== Adh1 Alcohol dehydrogenase 1 in Mus musculus ==

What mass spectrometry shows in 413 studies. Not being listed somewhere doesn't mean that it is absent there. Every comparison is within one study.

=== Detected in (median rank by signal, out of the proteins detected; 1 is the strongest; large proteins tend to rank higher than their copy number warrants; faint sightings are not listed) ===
• distal colon | #18 of 6000 (1 study)
• liver | #16 of 4300 (100 studies, middle half 8 to 45)
• primary hepatocytes | #26 of 4900 (2 studies, 5 to 48)
• large intestine | #42 of 7300 (1 study)
• colon (Mus musculus with Citrobacter rodentium) | #47 of 4700 (1 study)
• hepatocytes | #61 of 3900 (5 studies, 21 to 120)
• colon tuft cells | #30 of 830 (1 study)
• cornea | #40 of 1000 (2 studies, 37 to 44)
• cornea (Mus musculus with Homo sapiens) | #51 of 830 (1 study)
• tear fluid | #68 of 1300 (2 studies, 62 to 75)
• intestinal epithelial cells | #160 of 7300 (1 study)
• gonadal adipose tissue | #190 of 6400 (1 study)
• colon contents | #14 of 32 (1 study)
• colon enterocytes | #97 of 1500 (1 study)
• kidney | #170 of 4800 (28 studies, middle half 120 to 510)
• kidney (Mus musculus with Mouse kidney parvovirus) | #130 of 2100 (1 study)
• colon | #170 of 3400 (11 studies, middle half 74 to 220)
• prostate | #180 of 3100 (2 studies, 150 to 210)
• epididymal white adipose tissue | #230 of 4800 (5 studies, 160 to 470)
• lung | #260 of 5000 (21 studies, middle half 160 to 360)
• small intestine | #260 of 5200 (3 studies, 15 to 1200)
• colon epithelial cells | #280 of 5800 (4 studies, 190 to 350)
• subcutaneous adipose tissue | #290 of 6200 (2 studies, 100 to 480)
• proximal colon | #290 of 5900 (1 study)
• intestine | #250 of 4500 (3 studies, 200 to 260)
• sublingual gland | #240 of 3900 (1 study)
• kidney tubules | #310 of 6100 (2 studies, 300 to 320)
• skeletal muscle endothelial cells | #110 of 810 (1 study)
• pancreatic islets | #300 of 5500 (7 studies, 95 to 540)
• adipose tissue | #320 of 6500 (1 study)
• visceral adipose tissue | #320 of 6300 (2 studies, 160 to 490)
• subcutaneous white adipose tissue | #320 of 6100 (3 studies, 280 to 340)
• colonic mucus | #170 of 1500 (1 study)
• trachea | #160 of 1300 (1 study)
• gonadal white adipocytes | #440 of 7600 (1 study)
• urinary catheter (Mus musculus with Enterococcus faecalis) | #60 of 140 (1 study)
• colon secretory progenitor cells | #190 of 1100 (1 study)
• stomach | #480 of 7400 (2 studies, 460 to 510)
• colon absorptive progenitor cells | #230 of 1600 (1 study)
• alveolar type 2 cells | #350 of 3700 (1 study)
• blood plasma (Mus musculus with Candida albicans) | #120 of 450 (1 study)
• gonadal white adipose tissue | #200 of 1000 (1 study)
• MIN6 cells | #460 of 5600 (2 studies, 370 to 560)
• intestinal organoids | #450 of 4600 (3 studies, 42 to 730)
• brown adipose tissue | #420 of 3800 (12 studies, middle half 360 to 450)
• lung tumor | #520 of 5500 (1 study)
• paw skin | #580 of 6900 (2 studies, 580 to 590)
• aorta | #480 of 4000 (4 studies, 430 to 980)
• feces | #240 of 990 (1 study)
• late 1-cell embryo | #560 of 5200 (2 studies, 510 to 620)
• cecum | #520 of 4200 (1 study)
• back skin dermis | #350 of 1900 (1 study)
• ear dermis | #410 of 2000 (1 study)
• pancreas | #780 of 7000 (3 studies, 620 to 1700)
• right atrium | #700 of 5500 (2 studies, 520 to 880)
• soleus muscle | #620 of 4200 (7 studies, 410 to 1100)
• intestinal dendritic cells | #230 of 580 (1 study)
• submandibular gland | #600 of 3900 (1 study)
• muscle-tendon junction | #570 of 3400 (1 study)
• liver sinusoidal endothelial cells | #810 of 6500 (1 study)
• blood serum | #290 of 840 (3 studies, 130 to 590)
• late 2-cell embryo | #730 of 5200 (2 studies, 710 to 750)
• colon crypt stem cells | #410 of 1600 (1 study)
• blastocyst | #680 of 4400 (3 studies, 200 to 1500)
• jejunum | #700 of 4500 (4 studies, 320 to 1900)
• Paneth cells (Mus musculus with Salmonella enterica) | #710 of 4600 (1 study)
• thoracic aorta | #970 of 7900 (1 study)
• feces (microbial community with Mus musculus) | #250 of 530 (2 studies, 97 to 410)
• rectus femoris muscle | #570 of 2700 (1 study)
• sperm | #720 of 4200 (3 studies, 380 to 920)
• lacrimal gland | #430 of 1500 (1 study)
• MII oocytes | #820 of 5200 (2 studies, 650 to 1000)
• intestinal crypts | #730 of 4100 (1 study)
• skeletal muscle | #670 of 3200 (13 studies, middle half 530 to 840)
• gastric epithelial cells | #790 of 4400 (1 study)
• ovary | #1000 of 6900 (2 studies, 140 to 1900)
• urine | #450 of 1300 (2 studies, 380 to 510)
• Paneth cells | #860 of 4600 (1 study)
• astrocytes | #1000 of 6100 (1 study)
• muscle | #620 of 2200 (2 studies, 560 to 670)
• tendon | #800 of 3000 (2 studies, 460 to 1100)
• 3T3-L1 adipocytes | #800 of 3000 (1 study)
• left atrium | #1100 of 5300 (2 studies, 1000 to 1200)
• extensor digitorum longus muscle | #910 of 3400 (2 studies, 720 to 1100)
• heart | #1000 of 4100 (25 studies, middle half 930 to 1400)
• blood plasma | #480 of 900 (8 studies, middle half 410 to 600)
• colon epithelium (Mus musculus with Citrobacter rodentium) | #1300 of 6300 (1 study)
• granulosa cells | #910 of 3200 (1 study)
• gastrocnemius muscle | #900 of 3100 (6 studies, 710 to 1100)
• testis | #1200 of 5200 (9 studies, middle half 840 to 1900)
• quadriceps muscle | #920 of 3100 (3 studies, 910 to 1200)
• back skin | #1000 of 3600 (1 study)
• forepaw | #1000 of 3500 (1 study)
• small mesenteric artery | #570 of 1100 (1 study)
• tibialis anterior muscle | #780 of 2000 (3 studies, 490 to 1400)
• ileum | #1400 of 6100 (1 study)
• peripheral nerve | #1000 of 2900 (1 study)
• heart left ventricle | #1300 of 4600 (4 studies, 1100 to 2000)
• kidney glomerulus | #1700 of 8800 (1 study)
• sciatic nerve | #1500 of 6400 (5 studies, 870 to 2500)
• right ventricle | #1300 of 4800 (4 studies, 830 to 1600)
• glomerulus | #1300 of 4200 (5 studies, 480 to 1800)
• left ventricle | #1400 of 4900 (4 studies, 1200 to 1900)
• skeletal muscle fibers | #900 of 1800 (1 study)
• liver-recruited macrophages | #1500 of 4600 (1 study)
• synovial fluid | #970 of 2000 (1 study)
• middle cerebral artery | #720 of 1100 (1 study)
• saliva | #1200 of 2700 (1 study)
• bone marrow | #2100 of 7600 (2 studies, 1400 to 2700)
• skin fibroblasts | #1700 of 5400 (1 study)
• kidney cortex | #1000 of 1800 (1 study)
• triceps brachii muscle | #1100 of 2000 (1 study)
• forebrain | #2100 of 7600 (1 study)
• oocytes | #1800 of 4800 (2 studies, 1200 to 2400)
• cardiomyocytes | #1600 of 3900 (2 studies, 1200 to 2000)
• abscess interface (Mus musculus with Staphylococcus aureus) | #1200 of 2200 (1 study)
• renal proximal tubule cells | #1200 of 2000 (1 study)
• reprogrammed hepatocytes | #1600 of 3800 (1 study)
• neuroblastoma tumor | #2400 of 8200 (2 studies, 1800 to 3000)
• cerebrospinal fluid | #1100 of 1800 (1 study)
• brain endothelial cells | #1800 of 4300 (5 studies, 1400 to 2700)
• lung neutrophils | #1700 of 3800 (1 study)
• diaphragm | #2200 of 6100 (1 study)
• circle of Willis | #1800 of 4000 (1 study)
• retina | #2600 of 7500 (2 studies, 2500 to 2600)
• thymus | #2700 of 7900 (2 studies, 2000 to 3500)
• skin | #1600 of 2600 (3 studies, 320 to 1800)
• small intestine epithelium | #2200 of 4200 (2 studies, 2100 to 2200)
• heart infarct border zone | #1800 of 2900 (1 study)
• spinal cord | #2500 of 5400 (2 studies, 1200 to 3700)
• naive CD4+ T cells | #2200 of 4200 (2 studies)
• mammary xenograft tumor (Homo sapiens with Mus musculus) | #3200 of 8100 (1 study)
• glomeruli | #3700 of 9700 (1 study)
• CD4+ T cells | #3300 of 7100 (4 studies, 2900 to 3600)
• neural retina | #2900 of 5300 (1 study)
• dorsal root ganglion | #3500 of 7900 (3 studies, 3000 to 4100)
• B cells | #2400 of 3400 (1 study)
• T cells | #2600 of 4000 (1 study)
• brain | #3500 of 6100 (4 studies, 1300 to 4700)
• cerebellum | #3700 of 6000 (1 study)
• lymph node T cells | #4200 of 7000 (1 study)
• spermatogonia | #4400 of 7300 (1 study)
• hypothalamus | #4400 of 6300 (1 study)

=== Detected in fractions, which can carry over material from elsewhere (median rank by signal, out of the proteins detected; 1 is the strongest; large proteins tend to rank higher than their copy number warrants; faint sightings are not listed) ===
• liver, nuclear extract | #2 of 6500 (1 study)
• liver, post-nuclear supernatant | #10 of 3800 (1 study)
• liver, membranes | #10 of 3500 (1 study)
• liver, cytoplasm | #19 of 6600 (1 study)
• liver, extracellular vesicles | #16 of 1400 (1 study)
• hepatocytes, culture medium | #21 of 1400 (1 study)
• primary hepatocytes, culture medium | #35 of 2900 (1 study)
• liver, extracellular matrix | #66 of 2800 (1 study)
• lung, nuclear extract | #130 of 7400 (1 study)
• kidney, nuclear extract | #160 of 7200 (1 study)
• small intestine, extracellular vesicles | #71 of 900 (1 study)
• primary hepatocytes, insoluble fraction | #120 of 2200 (1 study)
• liver, nucleus | #170 of 2800 (1 study)
• liver, mitochondria | #180 of 2300 (4 studies, 43 to 460)
• blood serum, depleted of abundant proteins | #160 of 1700 (2 studies, 120 to 200)
• intestinal organoids, mitochondria | #230 of 2700 (1 study)
• lung, soluble fraction | #220 of 1900 (1 study)
• lung, extracellular vesicles | #260 of 2600 (1 study)
• brain microvessels, microvascular fragments | #540 of 9100 (1 study)
• urinary bladder, integral membranes | #280 of 1800 (1 study)
• gonadal white adipocytes, culture medium | #540 of 6900 (1 study)
• lung, insoluble fraction | #320 of 2000 (1 study)
• MIN6 cells, extracellular vesicles | #230 of 1100 (1 study)
• gastrocnemius muscle, soluble fraction | #490 of 4300 (1 study)
• intestine, integral membranes | #410 of 1900 (1 study)
• tail tendon, soluble fraction | #520 of 2600 (1 study)
• blood plasma, extracellular vesicles | #420 of 1500 (1 study)
• kidney, integral membranes | #460 of 1700 (1 study)
• lung, integral membranes | #510 of 2200 (1 study)
• skeletal muscle, soluble fraction | #800 of 3100 (1 study)
• brown adipose tissue, mitochondria | #970 of 4300 (1 study)
• heart left ventricle, soluble fraction | #1300 of 5500 (1 study)

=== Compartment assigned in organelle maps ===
• cytoplasm | liver

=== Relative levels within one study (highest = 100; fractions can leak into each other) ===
• right atrium 100, left atrium 40, right ventricle 34, left ventricle 25
• liver 100, kidney 19, lung 17, skeletal muscle 15, down to spleen 9
• liver 100, kidney 19, brain 5
• kidney 100, lung 49
• late 1-cell embryo 100, 4-cell embryo 90, late 2-cell embryo 87, morula 80, down to blastocyst 40
• liver 100, kidney 23, brain 6
• liver 100, kidney 42, large intestine 39, gonadal adipose tissue 16, down to brain 1
• paw skin 100, sciatic nerve 39, dorsal root ganglion 14, dorsal spinal cord 5

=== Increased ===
• Myc knockout vs control [splenic follicular B cells from mice, sorted and activated in culture with anti-IgM and IL-4 for 24 h]: 3.2× (n=3)
• blastocyst vs full-grown oocyte [blastocysts from C57BL/6J female x PWK/PhJ male mice, cultured in vitro from 8-cell embryos vs full-grown oocytes of C57BL/6J female mice]: 200× (n=2)
• mTOR inhibitor (2 days) vs normal E4.5 [single pre-implantation mouse embryos]: 3.8× (n=5)
• mTOR inhibitor (5 days) vs normal E4.5 [single pre-implantation mouse embryos]: 5.2× (n=4)
• Candida albicans infection vs naive, in wild-type mice [blood plasma of C57BL/6J wild-type mice]: 6.7× (n=6)
• yeast infection (72 h) vs naive, in wild-type mice [blood plasma of 8-week-old C57BL/6J wild-type mice]: 6.6× (n=6)
• 5 days after Trypanosoma brucei brucei infection vs before infection, in control Black mice [blood plasma of C57BL/6 (Black) mice]: 16× (n=4)
• 5 days after Trypanosoma brucei brucei infection vs before infection, in haptoglobin-knockout mice [blood plasma of haptoglobin-knockout mice]: 17× (n=4)
• 12 days after Trypanosoma brucei brucei infection vs before infection, in haptoglobin-knockout mice [blood plasma of haptoglobin-knockout mice]: 2.7× (n=3)
• adenine-induced chronic kidney disease vs control diet, both vehicle-treated [tibial bone marrow of adult male C57BL/6JCrl mice]: 1.7× (n=5)
• DSS colitis day 80 vs healthy [decellularized extracellular matrix of colon from mice]: 2.2× (n=5)
• alcohol-containing diet vs pair-fed control diet [laser-microdissected crypts of the ileum of adult C57BL mice]: 9× (n=7)
• differentiated enterocyte-like state (Wnt inhibition with IWP-2) vs crypt-like state (Wnt stimulation with CHIR99021) [mini-gut organoids grown from mouse Lgr5+ intestinal stem cells in Matrigel]: 39× (n=3)
• differentiated enterocyte-like state (Wnt inhibition with IWP-2) vs crypt-like state (Wnt stimulation with CHIR99021) [culture medium of mini-gut organoids grown from mouse Lgr5+ intestinal stem cells]: 37× (n=2)
• differentiated (Wnt inhibition, IWP-2) vs crypt-like (Wnt stimulation, CHIR99021) [mini-gut organoids grown in Matrigel from mouse Lgr5+ intestinal stem cells]: 38× (n=3)
• 4 weeks vs 1 week of age [kidney of C57BL/6J mice]: 1.6× (n=10)
• liver-specific Uox knockout vs control [kidney of mice with hepatocyte-specific Uox deletion and control mice]: 1.8× (n=6)
• late 1-cell embryo vs MII oocyte [mouse oocytes and preimplantation embryos]: 1.6× (n=3)
• 4 weeks vs 1 week of age [liver of C57BL/6J mice]: 6.5× (n=10)
• tirapazamine-resistant subline (kept in 5 µM tirapazamine) vs parental line [mouse MH22a hepatoma cells]: 2.5× (n=3)
• old vs young [FACS-sorted muscle stem cells (satellite cells) from hindlimb muscle of mice]: 2.7× (n=8)
• beta-cell Vps41 knockout vs floxed control [pancreatic islets of female mice]: 2.1× (n=3)
• beta-cell Atg7 knockout vs littermate control [islets of Langerhans from young adult mice]: 1.3× (n=3)
• voluntary wheel running vs sedentary, female mice at ZT16 [quadriceps muscle of young mice]: 1.5× (n=3)
• old vs young [back skin of mice]: 1.5× (n=4)
• dietary restriction vs ad libitum feeding [small intestinal crypts of young mice]: 1.9× (n=4)
• human aromatase overexpression (AROM+) vs wild type [testis of 11-month-old male mice]: 5.2× (n=3)
• Mov10l1 conditional knockout vs littermate control [testes of adult mice]: 1.7× (n=5)
• NHWD870 (4 mg/kg, 3 weeks) vs untreated [testis of six-week-old male C57 mice]: 1.8× (n=3)

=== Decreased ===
• Lactobacillus reuteri lysate vs untreated, day 2 of differentiation [3T3-L1 adipocytes differentiated in culture]: 3× (n=4)
• high-fat diet vs regular chow diet, 6 months [aorta of Ldlr-deficient mice]: 1.8× (n=4)
• angiotensin II infusion vs no angiotensin II, in control mice [whole aorta of Srf-floxed mice treated with tamoxifen]: 2× (n=6)
• bispecific anti-sclerostin/DKK1 antibody vs vehicle, in chronic kidney disease mice [tibial bone marrow of adult male C57BL/6JCrl mice]: 1.8× (n=5)
• Emc3 knockout vs floxed control [brown adipose tissue of mice]: 2.2× (n=3)
• CD3/CD28 stimulation for 48 h vs not stimulated, Foxk1 knockout [CD8+ T cells from wild-type mice]: quantified only in KO unstimulated (n=4)
• DSS-induced colitis vs healthy control [colon of adult C57BL/6 mice]: 2.8× (n=2)
• DSS colitis day 10 vs healthy [decellularized extracellular matrix of colon from mice]: 3.2× (n=5)
• wild-type C. rodentium-attached cells (6 dpi) vs uninfected [EpCAM+ colonic epithelial cells sorted from distal colon of C57BL/6 mice]: 5.3× (n=3)
• CRM12 C. rodentium-attached cells (6 dpi) vs uninfected [EpCAM+ colonic epithelial cells sorted from distal colon of C57BL/6 mice]: 4.4× (n=3)
• C. rodentium-attached vs non-attached cells, wild-type infection at 6 dpi [EpCAM+ colonic epithelial cells sorted from distal colon of C57BL/6 mice]: 1.8× (n=3)
• C. rodentium-attached vs non-attached cells, CRM12 infection at 6 dpi [EpCAM+ colonic epithelial cells sorted from distal colon of C57BL/6 mice]: 1.7× (n=3)
• Hpb infection (day 14) vs naive, in mast cell ST2 cKO mice [duodenum of adult MCPT5Cre x ST2f/f mast cell ST2 conditional knockout mice]: 2.8× (n=4)
• 8 weeks high-fat diet vs 8 weeks regular chow [epididymal visceral white adipose tissue of mice]: 2.2× (n=5)
• 4 weeks high-fat diet then 4 weeks chow vs 8 weeks regular chow [epididymal visceral white adipose tissue of mice]: 3.2× (n=5)
• Bud23 knockout (Mck-Cre) vs Cre-negative littermate control [hearts of 26-day-old Bud23 fl/fl mice]: 1.8× (n=3)
• Rbm20 R636Q knock-in vs wild type [NP-40 soluble fraction of left ventricles of 14-17 week old mice]: 1.3× (n=6)
• wild-type Citrobacter rodentium infection vs uninfected [intestinal epithelial cells isolated from the colon of mice]: 2.1× (n=2)
• unilateral ureteral obstruction vs sham operation [kidney of adult mice]: 4.1× (n=5)
• SEKI melanoma xenograft cachexia vs tumour-free controls, females [liver of BALB/c nude mice]: 1.4× (n=2)
• SEKI melanoma xenograft cachexia vs tumour-free controls, males [liver of BALB/c nude mice]: 1.4× (n=2)
• CDAHFD vs regular chow [liver of mice]: 1.8× (n=6)
• MYC-driven hepatocellular carcinoma (MYC on) vs normal liver (MYC off) [liver of LAP-tTA/tetO-MYC mice]: 27× (n=9)
• liver-specific Lonp1 knockout vs wild type [liver of mice]: 2× (n=3)
• Pkp2 conditional knockout vs control [right ventricle of mice]: 1.5× (n=5)
• high-fat diet, L-NAME and chronic hypoxia vs standard chow diet [right ventricle of adult mice]: 1.6× (n=4)
• skin incision vs sham [skin of mice]: 2× (n=3)
• high-fat diet vs control diet [visceral white adipose tissue of adult male C57BL/6 mice]: 1.9× (n=6)
• high-fat diet in low responders vs control diet [visceral white adipose tissue of adult male C57BL/6 mice]: 1.6× (n=6)

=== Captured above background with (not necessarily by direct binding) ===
• anti-Z-AAT immunoprecipitation in PiZ mice vs in wild-type mice [anti-human alpha-1 antitrypsin immunoprecipitates from livers of male C57BL/6J mice]: 2× (n=4)

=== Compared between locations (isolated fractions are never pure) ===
• isolated brain endothelial cells vs full brain tissue [Mus musculus]: 15× higher (n=4)
• secretory progenitors and deep crypt secretory cells vs stem cells [Mus musculus]: 2.8× higher (n=3)
• tuft cells vs secretory progenitors and deep crypt secretory cells [Mus musculus]: 4.1× higher (n=3)
• cTECs vs mTECs [Mus musculus]: 2.6× lower (n=3)
• distal vs proximal colon epithelium [Mus musculus]: 14× higher (n=4)
• dorsal spinal cord vs dorsal root ganglia [Mus musculus]: 2.8× lower (n=6)
• kidney vs liver [Mus musculus ribosomes]: 3.1× lower (n=4)
• kidney vs brain [Mus musculus]: 3.6× higher (n=2)
• kidney vs brain [Mus musculus]: 3.7× higher (n=2)
• kidney vs liver, ZT4 [Mus musculus nuclear extract]: 11× lower (n=3)
• kidney vs liver, ZT7 [Mus musculus nuclear extract]: 7.8× lower (n=3)
• kidney vs liver, ZT10 [Mus musculus nuclear extract]: 20× lower (n=3)
• left atrium vs left ventricle [heart tissue of mice]: 1.6× higher (n=3)
• liver vs kidney [Mus musculus]: 5.1× higher (n=4)
• liver vs brain [Mus musculus]: 20× higher (n=2)
• pericentric heterochromatin vs whole nuclei, liver [Mus musculus liver]: 10× lower (n=3)
• liver vs brain [Mus musculus]: 16× higher (n=2)
• lung vs kidney [Mus musculus]: 2.4× lower (n=3)
• lung vs liver [Mus musculus membranes]: 63× lower (n=3)
• lung vs liver, ZT7 [Mus musculus nuclear extract]: 11× lower (n=3)
• lung vs liver, ZT10 [Mus musculus nuclear extract]: 21× lower (n=3)
• right atrium vs right ventricle [heart tissue of mice]: 2.9× higher (n=3)